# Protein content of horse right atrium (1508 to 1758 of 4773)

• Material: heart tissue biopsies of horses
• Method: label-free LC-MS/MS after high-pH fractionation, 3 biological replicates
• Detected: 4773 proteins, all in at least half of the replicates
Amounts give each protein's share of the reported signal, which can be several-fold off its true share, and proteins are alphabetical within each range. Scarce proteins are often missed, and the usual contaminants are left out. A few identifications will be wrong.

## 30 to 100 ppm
septin 10 ("SEPT10") [ENSECAP00000012500]; septin 5 ("SEPT5") [ENSECAP00000018174]; AP2 associated kinase 1 (AAK1) [ENSECAP00000004678]; ATP-binding cassette, sub-family E (OABP), member 1 (ABCE1) [ENSECAP00000021301]; active BCR-related (ABR) [ENSECAP00000019824]; adenylate cyclase 5 (ADCY5) [ENSECAP00000008418]; myeloid/lymphoid or mixed-lineage leukemia (trithorax homolog, Drosophila) (AFDN) [ENSECAP00000012677]; argonaute RISC catalytic component 2 (AGO2) [ENSECAP00000005648]; AHA1, activator of heat shock 90kDa protein ATPase homolog 1 (yeast) (AHSA1) [ENSECAP00000009808]; v-akt murine thymoma viral oncogene homolog 1 (AKT1) [ENSECAP00000006797]; adaptor-related protein complex 2, alpha 2 subunit (AP2A2) [ENSECAP00000012998]; adaptor-related protein complex 2, mu 1 subunit (AP2M1) [ENSECAP00000000295]; aquaporin 1 (Colton blood group) (AQP1) [ENSECAP00000007138]; actin related protein 2/3 complex, subunit 5-like (ARPC5L) [ENSECAP00000007809]; Uncharacterized protein (ASL) [ENSECAP00000011055]; alveolar soft part sarcoma chromosome region, candidate 1 (ASPSCR1) [ENSECAP00000009656]; ATPase, H+ transporting, lysosomal 50/57kDa, V1 subunit H (ATP6V1H) [ENSECAP00000021736]; BCL2-associated athanogene 6 (BAG6) [ENSECAP00000011963]; BC1 (ubiquinol-cytochrome c reductase) synthesis-like (BCS1L) [ENSECAP00000000151]; bleomycin hydrolase (BLMH) [ENSECAP00000016992]; Biliverdin reductase A-like protein (BLVRA) [ENSECAP00000009598]; 2,3-bisphosphoglycerate mutase (BPGM) [ENSECAP00000000433]; popeye domain containing 3 (BVES) [ENSECAP00000018930]; basic leucine zipper and W2 domains 1 (BZW1) [ENSECAP00000009614].
calcium channel, voltage-dependent, L type, alpha 1C subunit (CACNA1C) [ENSECAP00000019450]; Uncharacterized protein (CACYBP) [ENSECAP00000003859]; calcium/calmodulin-dependent protein kinase II beta (CAMK2B) [ENSECAP00000015297]; F-actin-capping protein subunit alpha-2 (CAPZA2) [Q2QLA8]; calcium regulated heat stable protein 1, 24kDa (CARHSP1) [ENSECAP00000016906]; cell cycle and apoptosis regulator 2 (CCAR2) [ENSECAP00000018306]; coiled-coil domain containing 22 (CCDC22) [ENSECAP00000008816]; coiled-coil domain containing 90B (CCDC90B) [ENSECAP00000011728]; Uncharacterized protein (CCDC93) [ENSECAP00000009849]; CD109 molecule (CD109) [ENSECAP00000020689]; CD44 molecule (Indian blood group) (CD44) [ENSECAP00000008636]; calcineurin-like EF-hand protein 1 (CHP1) [ENSECAP00000017232]; cytokine induced apoptosis inhibitor 1 (CIAPIN1) [ENSECAP00000000066]; cytochrome c oxidase assembly factor 1 homolog (S. cerevisiae) (COA1) [ENSECAP00000008970]; CoA synthase (COASY) [ENSECAP00000006570]; collagen, type XII, alpha 1 (COL12A1) [ENSECAP00000022659]; coronin, actin binding protein, 1C (CORO1C) [ENSECAP00000017129]; cytochrome c oxidase subunit VIa polypeptide 1 (COX6A1) [ENSECAP00000010311]; carboxypeptidase B2 (plasma) (CPB2) [ENSECAP00000015013]; v-crk avian sarcoma virus CT10 oncogene homolog-like (CRKL) [ENSECAP00000015239]; crystallin, lambda 1 (CRYL1) [ENSECAP00000004354]; casein kinase 2, beta polypeptide (CSNK2B) [ENSECAP00000018636]; chondroitin sulfate proteoglycan 4 (CSPG4) [ENSECAP00000008669]; CTP synthase 2 (CTPS2) [ENSECAP00000022824].
cullin 2 (CUL2) [ENSECAP00000013580]; cullin 3 (CUL3) [ENSECAP00000009554]; Uncharacterized protein (CUL4A) [ENSECAP00000016997]; cytochrome b5 reductase 1 (CYB5R1) [ENSECAP00000007992]; cytoplasmic FMR1 interacting protein 1 (CYFIP1) [ENSECAP00000010775]; cytoglobin (CYGB) [ENSECAP00000016770]; dicarbonyl/L-xylulose reductase (DCXR) [ENSECAP00000007861]; DNA-damage inducible 1 homolog 2 (S. cerevisiae) (DDI2) [ENSECAP00000000889]; DEAD (Asp-Glu-Ala-Asp) box helicase 3, X-linked (DDX3X) [ENSECAP00000008443]; DEAD (Asp-Glu-Ala-Asp) box helicase 6 (DDX6) [ENSECAP00000000675]; dihydroorotate dehydrogenase (quinone) (DHODH) [ENSECAP00000000769]; dehydrogenase/reductase (SDR family) member 7 (DHRS7) [ENSECAP00000009317]; dehydrogenase E1 and transketolase domain containing 1 (DHTKD1) [ENSECAP00000007476]; diaphanous-related formin 1 (DIAPH1) [ENSECAP00000019206]; discs, large homolog 1 (Drosophila) (DLG1) [ENSECAP00000010309]; diphthamine biosynthesis 6 (DPH6) [ENSECAP00000012010]; EGF containing fibulin-like extracellular matrix protein 1 (EFEMP1) [ENSECAP00000008615]; eukaryotic translation initiation factor 2A, 65kDa (EIF2A) [ENSECAP00000022413]; Eukaryotic translation initiation factor 2 subunit 2-like protein (EIF2S2) [ENSECAP00000017148]; eukaryotic translation initiation factor 3, subunit G (EIF3G) [ENSECAP00000019065]; eukaryotic translation initiation factor 3, subunit I (EIF3I) [ENSECAP00000011571]; eukaryotic translation initiation factor 3, subunit J (EIF3J) [ENSECAP00000006781]; eukaryotic translation initiation factor 4A1 (EIF4A1) [ENSECAP00000019298]; eukaryotic translation initiation factor 4E (EIF4E) [ENSECAP00000004937].
Uncharacterized protein (EIF5B) [ENSECAP00000022904]; emerin (EMD) [ENSECAP00000011708]; endonuclease domain containing 1 (ENDOD1) [ENSECAP00000015191]; enolase-phosphatase 1 (ENOPH1) [ENSECAP00000017163]; Uncharacterized protein (ENSECAG00000003616) [ENSECAP00000002455]; Uncharacterized protein (ENSECAG00000003823) [ENSECAP00000002642]; Uncharacterized protein (ENSECAG00000004449) [ENSECAP00000003017]; Uncharacterized protein (ENSECAG00000008349) [ENSECAP00000006335]; Uncharacterized protein (ENSECAG00000010013) [ENSECAP00000008667]; Uncharacterized protein (ENSECAG00000010711) [ENSECAP00000008880]; Uncharacterized protein (ENSECAG00000012046) [ENSECAP00000009825]; Uncharacterized protein (ENSECAG00000014923) [ENSECAP00000012544]; Uncharacterized protein (ENSECAG00000017655) [ENSECAP00000015246]; Equus caballus alcohol dehydrogenase-E-isoenzyme (LOC100034242), mRNA. (ENSECAG00000019267) [ENSECAP00000017080]; Uncharacterized protein (ENSECAG00000019596) [ENSECAP00000017093]; Uncharacterized protein (ENSECAG00000019654) [ENSECAP00000017476]; Uncharacterized protein (ENSECAG00000023250) [ENSECAP00000020803]; epsin 1 (EPN1) [ENSECAP00000013842]; epidermal growth factor receptor pathway substrate 15-like 1 (EPS15L1) [ENSECAP00000017418]; family with sequence similarity 120A (FAM120A) [ENSECAP00000009147]; family with sequence similarity 129, member B (FAM129B) [ENSECAP00000022013]; fibronectin type III and SPRY domain containing 2 (FSD2) [ENSECAP00000014703]; glucosidase, alpha (GAA) [ENSECAP00000013401]; GTPase activating protein and VPS9 domains 1 (GAPVD1) [ENSECAP00000011384].
G elongation factor, mitochondrial 2 (GFM2) [ENSECAP00000005689]; GRB10 interacting GYF protein 2 (GIGYF2) [ENSECAP00000021898]; glutaminase (GLS) [ENSECAP00000009120]; glutaminase 2 (liver, mitochondrial) (GLS2) [ENSECAP00000007422]; Equus caballus guanine nucleotide binding protein (G protein), beta polypeptide 2-like 1 (GNB2L1), mRNA. (GNB2L1) [ENSECAP00000019998]; guanine nucleotide binding protein (G protein), gamma 12 (GNG12) [ENSECAP00000011749]; guanine nucleotide binding protein (G protein), gamma 5 (GNG5) [ENSECAP00000017018]; golgin A4 (GOLGA4) [ENSECAP00000011550]; golgi reassembly stacking protein 2, 55kDa (GORASP2) [ENSECAP00000011471]; gephyrin (GPHN) [ENSECAP00000005028]; Uncharacterized protein (GRB2) [ENSECAP00000007886]; Uncharacterized protein (GSTT1) [ENSECAP00000002027]; HBS1-like translational GTPase (HBS1L) [ENSECAP00000004522]; hydroxymethylbilane synthase (HMBS) [ENSECAP00000015552]; histamine N-methyltransferase (HNMT) [ENSECAP00000009508]; heterogeneous nuclear ribonucleoprotein H1 (H) (HNRNPH1) [ENSECAP00000012462]; heterogeneous nuclear ribonucleoprotein H3 (2H9) (HNRNPH3) [ENSECAP00000005312]; heterogeneous nuclear ribonucleoprotein U-like 1 (HNRNPUL1) [ENSECAP00000021639]; hydroxysteroid (17-beta) dehydrogenase 12 (HSD17B12) [ENSECAP00000008397]; heat shock 70kD protein 12B (HSPA12B) [ENSECAP00000001902]; HtrA serine peptidase 2 (HTRA2) [ENSECAP00000000520]; isoamyl acetate-hydrolyzing esterase 1 homolog (S. cerevisiae) (IAH1) [ENSECAP00000015870]; IBA57, iron-sulfur cluster assembly homolog (S. cerevisiae) (IBA57) [ENSECAP00000004423]; importin 5 (IPO5) [ENSECAP00000022950].
Uncharacterized protein (ITGA1) [ENSECAP00000015387]; integrin, alpha 6 (ITGA6) [ENSECAP00000004402]; inter-alpha-trypsin inhibitor heavy chain 3 (ITIH3) [ENSECAP00000004389]; Uncharacterized protein (KANK1) [ENSECAP00000013974]; ketohexokinase (fructokinase) (KHK) [ENSECAP00000022600]; cysteine conjugate-beta lyase 2 (KYAT3) [ENSECAP00000021364]; lactamase, beta 2 (LACTB2) [ENSECAP00000014978]; late endosomal/lysosomal adaptor, MAPK and MTOR activator 3 (LAMTOR3) [ENSECAP00000011385]; lymphocyte cytosolic protein 1 (L-plastin) (LCP1) [ENSECAP00000020814]; LIM and calponin homology domains 1 (LIMCH1) [ENSECAP00000011255]; leucine rich repeat containing 20 (LRRC20) [ENSECAP00000013048]; latexin (LXN) [ENSECAP00000012134]; LYR motif containing 7 (LYRM7) [ENSECAP00000020546]; melanoma antigen family D, 2 (MAGED2) [ENSECAP00000000027]; microtubule-associated protein 1 light chain 3 alpha (MAP1LC3A) [ENSECAP00000007983]; MAP7 domain containing 1 (MAP7D1) [ENSECAP00000002004]; methionyl-tRNA synthetase (MARS) [ENSECAP00000013211]; mitochondrial antiviral signaling protein (MAVS) [ENSECAP00000022130]; meningioma expressed antigen 5 (hyaluronidase) (MGEA5) [ENSECAP00000016426]; membrane protein, palmitoylated 1, 55kDa (MPP1) [ENSECAP00000007836]; membrane protein, palmitoylated 7 (MAGUK p55 subfamily member 7) (MPP7) [ENSECAP00000010441]; mitochondrial ribosomal protein L37 (MRPL37) [ENSECAP00000007081]; mitochondrial ribosomal protein S23 (MRPS23) [ENSECAP00000010157]; mitochondrial ribosomal protein S26 (MRPS26) [ENSECAP00000006614].
mitochondrial ribosomal protein S31 (MRPS31) [ENSECAP00000002587]; mitochondrial ribosomal protein S35 (MRPS35) [ENSECAP00000008829]; mitochondrial ribosomal protein S5 (MRPS5) [ENSECAP00000001647]; mitochondrial ribosomal protein S9 (MRPS9) [ENSECAP00000009224]; Uncharacterized protein (MUSTN1) [ENSECAP00000019209]; major vault protein (MVP) [ENSECAP00000022660]; myosin IC (MYO1C) [ENSECAP00000011103]; myocilin, trabecular meshwork inducible glucocorticoid response (MYOC) [ENSECAP00000008348]; myozenin 2 (MYOZ2) [ENSECAP00000015074]; N-acetylglucosamine kinase (NAGK) [ENSECAP00000011239]; N-acetylneuraminic acid synthase (NANS) [ENSECAP00000014323]; asparaginyl-tRNA synthetase (NARS) [ENSECAP00000014944]; neuroblastoma amplified sequence (NBAS) [ENSECAP00000015006]; NDRG family member 4 (NDRG4) [ENSECAP00000001900]; NADH dehydrogenase (ubiquinone) complex I, assembly factor 2 (NDUFAF2) [ENSECAP00000015077]; NADH dehydrogenase (ubiquinone) complex I, assembly factor 3 (NDUFAF3) [ENSECAP00000016554]; NADH dehydrogenase (ubiquinone) complex I, assembly factor 5 (NDUFAF5) [ENSECAP00000008994]; aminopeptidase-like 1 (NPEPL1) [ENSECAP00000019911]; 5-nucleotidase domain containing 1 (NT5DC1) [ENSECAP00000017364]; nucleobindin 1 (NUCB1) [ENSECAP00000011029]; nuclear casein kinase and cyclin-dependent kinase substrate 1 (NUCKS1) [ENSECAP00000008306]; nudix (nucleoside diphosphate linked moiety X)-type motif 5 (NUDT5) [ENSECAP00000021181]; Uncharacterized protein (OGT) [ENSECAP00000021460]; optineurin (OPTN) [ENSECAP00000006135].
oxysterol binding protein (OSBP) [ENSECAP00000007249]; poly(A) binding protein, cytoplasmic 1 (PABPC3) [ENSECAP00000018467]; phosphofurin acidic cluster sorting protein 1 (PACS1) [ENSECAP00000004482]; poly (ADP-ribose) polymerase 1 (PARP1) [ENSECAP00000017400]; prenylcysteine oxidase 1 (PCYOX1) [ENSECAP00000013132]; platelet-derived growth factor receptor, beta polypeptide (PDGFRB) [ENSECAP00000022400]; pyruvate dehyrogenase phosphatase catalytic subunit 1 (PDP1) [ENSECAP00000013908]; pyridoxal (pyridoxine, vitamin B6) kinase (PDXK) [ENSECAP00000019881]; platelet/endothelial cell adhesion molecule 1 (PECAM1) [ENSECAP00000005708]; phosphoglycerate mutase family member 5 (PGAM5) [ENSECAP00000021833]; phosphorylase kinase, gamma 1 (muscle) (PHKG1) [ENSECAP00000004911]; peptidase inhibitor 16 (PI16) [ENSECAP00000022379]; phosphatidylinositol binding clathrin assembly protein (PICALM) [ENSECAP00000017180]; peptidylprolyl cis/trans isomerase, NIMA-interacting 1 (PIN1) [ENSECAP00000004873]; phosphatidylinositol transfer protein, beta (PITPNB) [ENSECAP00000008312]; protein kinase N3 (PKN3) [ENSECAP00000015368]; phospholamban (PLN) [ENSECAP00000002597]; phosphomannomutase 2 (PMM2) [ENSECAP00000017488]; protein O-fucosyltransferase 1 (POFUT1) [ENSECAP00000008305]; polymerase (DNA-directed), delta interacting protein 2 (POLDIP2) [ENSECAP00000011943]; protein phosphatase, Mg2+/Mn2+ dependent, 1A (PPM1A) [ENSECAP00000014489]; palmitoyl-protein thioesterase 1 (PPT1) [ENSECAP00000015208]; protein kinase, interferon-inducible double stranded RNA dependent activator (PRKRA) [ENSECAP00000021730]; proline-rich basic protein 1 (PROB1) [ENSECAP00000003591].
Equus caballus PC4 and SFRS1 interacting protein 1 (PSIP1), mRNA. (PSIP1) [ENSECAP00000010935]; proteasome (prosome, macropain) inhibitor subunit 1 (PI31) (PSMF1) [ENSECAP00000021490]; RAB21, member RAS oncogene family (RAB21) [ENSECAP00000004550]; RAD23 homolog A (S. cerevisiae) (RAD23A) [ENSECAP00000022146]; RNA binding protein with multiple splicing (RBPMS) [ENSECAP00000018175]; ras homolog family member T1 (RHOT1) [ENSECAP00000007893]; Equus caballus Rho-associated, coiled-coil containing protein kinase 1 (ROCK1), mRNA. (ROCK1) [ENSECAP00000019271]; ribosomal protein L24 (RPL24) [ENSECAP00000021530]; ribosomal protein L27a (RPL27A) [ENSECAP00000019960]; ribosomal protein S24 (RPS24) [ENSECAP00000014536]; secretory carrier membrane protein 1 (SCAMP1) [ENSECAP00000019494]; sterol carrier protein 2 (SCP2) [ENSECAP00000016453]; SEC23 interacting protein (SEC23IP) [ENSECAP00000000969]; serpin peptidase inhibitor, clade A (alpha-1 antiproteinase, antitrypsin), member 6 (SERPINA6) [ENSECAP00000012843]; splicing factor 3a, subunit 1, 120kDa (SF3A1) [ENSECAP00000021544]; splicing factor 3b, subunit 1, 155kDa (SF3B1) [ENSECAP00000019342]; small glutamine-rich tetratricopeptide repeat (TPR)-containing, alpha (SGTA) [ENSECAP00000008248]; solute carrier family 25 (mitochondrial carrier (SLC25A1) [ENSECAP00000018840]; solute carrier family 27 (fatty acid transporter), member 1 (SLC27A1) [ENSECAP00000014079]; small nuclear ribonucleoprotein D1 polypeptide 16kDa (SNRPD1) [ENSECAP00000012062]; small nuclear ribonucleoprotein D2 polypeptide 16.5kDa (SNRPD2) [ENSECAP00000005838]; sperm associated antigen 9 (SPAG9) [ENSECAP00000013630]; Uncharacterized protein (SPART) [ENSECAP00000010042]; signal recognition particle 68kDa (SRP68) [ENSECAP00000010558].
signal recognition particle 72kDa (SRP72) [ENSECAP00000005681]; Equus caballus serine/arginine-rich splicing factor 1 (SRSF1), mRNA. (SRSF1) [ENSECAP00000014354]; serine/arginine-rich splicing factor 7 (SRSF7) [ENSECAP00000006808]; single-stranded DNA binding protein 1, mitochondrial (SSBP1) [ENSECAP00000003424]; signal transducer and activator of transcription 5A (STAT5A) [ENSECAP00000011069]; Stathmin (STMN1) [ENSECAP00000019130]; striatin, calmodulin binding protein (STRN) [ENSECAP00000019628]; syntaxin 4 (STX4) [ENSECAP00000009093]; syntaxin 7 (STX7) [ENSECAP00000017604]; Uncharacterized protein (SYNE2) [ENSECAP00000022856]; synergin, gamma (SYNRG) [ENSECAP00000006822]; transforming, acidic coiled-coil containing protein 1 (TACC1) [ENSECAP00000012590]; TatD DNase domain containing 1 (TATDN1) [ENSECAP00000009188]; thiamine triphosphatase (THTPA) [ENSECAP00000012204]; translocase of inner mitochondrial membrane 50 homolog (S. cerevisiae) (TIMM50) [ENSECAP00000001940]; translocase of inner mitochondrial membrane 9 homolog (yeast) (TIMM9) [ENSECAP00000014614]; TOR signaling pathway regulator (TIPRL) [ENSECAP00000019049]; transmembrane protein 109 (TMEM109) [ENSECAP00000007203]; target of myb1 (chicken) (TOM1) [ENSECAP00000010063]; tripartite motif containing 28 (TRIM28) [ENSECAP00000008770]; TRIO and F-actin binding protein (TRIOBP) [ENSECAP00000009903]; thyroid hormone receptor interactor 10 (TRIP10) [ENSECAP00000015690]; TROVE domain family, member 2 (TROVE2) [ENSECAP00000016412]; tumor susceptibility 101 (TSG101) [ENSECAP00000004256].
ubiquitin-conjugating enzyme E2K (UBE2K) [ENSECAP00000012212]; ubiquilin 1 (UBQLN1) [ENSECAP00000016844]; ubiquitin fusion degradation 1 like (yeast) (UFD1) [ENSECAP00000008902]; ubiquitin specific peptidase 7 (herpes virus-associated) (USP7) [ENSECAP00000007969]; vacuolar protein sorting 25 homolog (S. cerevisiae) (VPS25) [ENSECAP00000023062]; Uncharacterized protein (VPS26A) [ENSECAP00000002687]; WD repeat domain 44 (WDR44) [ENSECAP00000010314]; WD repeat domain 82 (WDR82) [ENSECAP00000012143]; X-prolyl aminopeptidase (aminopeptidase P) 3, putative (XPNPEP3) [ENSECAP00000016082]; tyrosyl-tRNA synthetase 2, mitochondrial (YARS2) [ENSECAP00000009036]; YKT6 v-SNARE homolog (S. cerevisiae) (YKT6) [ENSECAP00000008359].